**Large ribosomal subunit protein eL21 (Rpl21) in Rattus norvegicus**

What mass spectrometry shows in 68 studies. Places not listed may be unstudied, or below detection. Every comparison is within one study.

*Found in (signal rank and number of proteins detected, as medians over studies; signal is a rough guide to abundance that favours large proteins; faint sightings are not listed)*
  INS-1 cells — rank 130 of 5000 (1 study)
  cultured neuronal cells — rank 190 of 6300 (1 study)
  thymus — rank 190 of 3800 (1 study)
  heart primordium — rank 320 of 7200 (1 study)
  primitive heart tube — rank 440 of 7100 (1 study)
  submandibular gland — rank 380 of 4700 (1 study)
  RCS cells — rank 330 of 3400 (1 study)
  spleen — rank 350 of 2600 (1 study)
  astrocytes — rank 350 of 2200 (2 studies, 310 to 390)
  heart ventricle — rank 360 of 2100 (1 study)
  atrial cardiomyocytes — rank 560 of 4400 (1 study)
  bone marrow mesenchymal stromal cells — rank 750 of 7300 (1 study)
  skeletal muscle — rank 460 of 2600 (2 studies, 390 to 520)
  liver — rank 510 of 2900 (8 studies, middle half 430 to 790)
  PC12 cells — rank 570 of 3600 (3 studies, 210 to 930)
  lung — rank 700 of 5100 (3 studies, 470 to 770)
  testis — rank 560 of 2900 (3 studies, 360 to 600)
  kidney — rank 670 of 4000 (4 studies, 470 to 950)
  INS-1 832/13 cells — rank 610 of 3200 (1 study)
  ovary — rank 570 of 2400 (1 study)
  cardiomyocytes — rank 720 of 3500 (4 studies, 440 to 910)
  right ventricle — rank 700 of 3200 (2 studies, 510 to 890)
  frontal cortex — rank 960 of 5800 (2 studies, 770 to 1100)
  oligodendrocyte precursor cells — rank 740 of 3400 (1 study)
  left ventricle — rank 1000 of 5400 (1 study)
  cortical neurons — rank 800 of 3300 (2 studies, 650 to 940)
  C6 cells — rank 420 of 770 (1 study)
  spinal cord — rank 950 of 3900 (2 studies, 760 to 1200)
  brain — rank 990 of 3200 (7 studies, 740 to 1700)
  cardiac fibroblasts — rank 940 of 2800 (1 study)
  heart — rank 860 of 2000 (6 studies, 430 to 2300)
  right atrium — rank 1400 of 5700 (1 study)
  muscle — rank 740 of 1400 (1 study)
  NR8383 cells — rank 1200 of 3700 (2 studies, 720 to 1600)
  left atrium — rank 1600 of 5600 (1 study)
  hippocampus — rank 1400 of 4000 (4 studies, 670 to 2100)
  ependymal cells — rank 780 of 1100 (1 study)
  neocortex — rank 1400 of 3300 (1 study)
  colon — rank 1000 of 1800 (1 study)
  spinal dorsal horn — rank 1000 of 1700 (1 study)
  NR8383 macrophages — rank 890 of 1300 (1 study)
  heart left ventricle — rank 1500 of 3100 (2 studies, 1200 to 1800)
  lateral septum — rank 1900 of 3800 (1 study)
  cerebellum molecular layer — rank 2300 of 5100 (1 study)
  cerebellar white matter — rank 2300 of 4900 (1 study)

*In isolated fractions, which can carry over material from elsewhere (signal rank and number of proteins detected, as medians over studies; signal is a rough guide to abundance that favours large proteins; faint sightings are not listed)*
  spermatids, manchette — rank 160 of 1700 (1 study)
  brain, synaptic vesicles — rank 400 of 3200 (1 study)
  cultured neuronal cells, culture medium — rank 620 of 2900 (1 study)
  PC12 cells, culture medium — rank 550 of 1900 (1 study)
  frontal cortex, synaptosomes — rank 1400 of 6700 (1 study)

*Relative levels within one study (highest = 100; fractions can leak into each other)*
  right ventricle 100, left ventricle 67, right atrium 42, left atrium 38
  liver 100, testis 50, skeletal muscle 48, kidney 48, down to heart 25

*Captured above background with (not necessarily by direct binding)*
  Lys63-ubiquitin pull-down vs control pull-down, in pull-downs from primary rat cortical neuron cultures: 21× (n=3)
  PDE3A1-mCherry pull-down vs mCherry alone, in RFP-Trap pull-downs from neonatal rat ventricular myocytes: quantified only in PDE3A1 bait (n=3)
  PDE3A2-mCherry pull-down vs mCherry alone, in RFP-Trap pull-downs from neonatal rat ventricular myocytes: quantified only in PDE3A2 bait (n=3)

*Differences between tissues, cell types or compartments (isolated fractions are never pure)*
  defect callus with scaffold vs contralateral bone, diabetic rats, 21 days, in femoral bone tissue of rats: 2.1× higher (n=4)
  left atrium vs left ventricle, in heart tissue of rats: 1.7× lower (n=3)
  liver vs brain, in Rattus norvegicus: 3.7× higher (n=8, technical repeats)
  lung vs kidney, in Rattus norvegicus: 1.5× lower (n=4)
  skeletal muscle vs liver, both fresh frozen, in Rattus norvegicus: 3× lower (n=4)
  right atrium vs right ventricle, in heart tissue of rats: 2.3× lower (n=3)
  skeletal muscle vs heart, in Rattus norvegicus: 2.2× higher (n=8, technical repeats)
  testis vs liver, both fresh frozen, in Rattus norvegicus: 1.7× lower (n=4)